## NRPA2 – DNA-directed RNA polymerase I subunit 2, Arabidopsis thaliana

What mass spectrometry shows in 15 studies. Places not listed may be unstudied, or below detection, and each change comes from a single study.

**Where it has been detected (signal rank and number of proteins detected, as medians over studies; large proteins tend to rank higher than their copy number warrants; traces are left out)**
- embryo: rank 1300 of 1900 (1 study)
- mature pollen: rank 1800 of 3700 (1 study)
- root: rank 2800 of 7600 (3 studies, 2600 to 4000)
- seedling: rank 3300 of 5600 (4 studies, 1500 to 3600)
- whole plant: rank 4800 of 8400 (2 studies, 2600 to 7100)

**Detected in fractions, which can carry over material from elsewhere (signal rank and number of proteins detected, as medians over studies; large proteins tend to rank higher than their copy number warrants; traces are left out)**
- inflorescence, nuclei-enriched extract: rank 540 of 3200 (1 study)
- cultured cells, clathrin-coated vesicles: rank 650 of 3400 (1 study)

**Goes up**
- phosphate vs phosphate-starved [Arabidopsis thaliana suspension cell cultures]: 2.2× (n=4)
- phosphite vs phosphate-starved [Arabidopsis thaliana suspension cell cultures]: 1.6× (n=4)
- imbibed (48 h) vs after-ripened seeds, monosomal fraction [seeds of Arabidopsis thaliana accession Col-0]: 4× (n=3)
- imbibed (48 h) vs freshly harvested seeds, polysomal fraction [seeds of Arabidopsis thaliana accession Col-0]: 5.8× (n=3)

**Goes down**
- Cvi-0 vs Col-0, imbibed seeds, monosomal fraction [seeds of Arabidopsis thaliana accession Cvi-0 vs seeds of Arabidopsis thaliana accession Col-0]: 4.9× (n=3)
- Cvi-0 vs Col-0, imbibed seeds, polysomal fraction [seeds of Arabidopsis thaliana accession Cvi-0 vs seeds of Arabidopsis thaliana accession Col-0]: 4.2× (n=3)
- carbon starvation vs control with carbon [Arabidopsis thaliana Col-0 plants]: 3.1× (n=4)
- nitrogen starvation vs control with nitrogen [Arabidopsis thaliana Col-0 plants]: 1.8× (n=4)
- carbon starvation vs control with carbon, in atg5 knockout [Arabidopsis thaliana plants]: 2.6× (n=4)
- nitrogen starvation vs control with nitrogen, in atg5 knockout [Arabidopsis thaliana plants]: 1.7× (n=4); this study has 2 more such comparisons

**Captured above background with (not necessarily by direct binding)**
- VRN1-FLAG line #37 IP vs IP in wild type without the transgene [anti-FLAG immunoprecipitates from crosslinked nuclei of Arabidopsis thaliana seedlings]: 7.6× (n=2)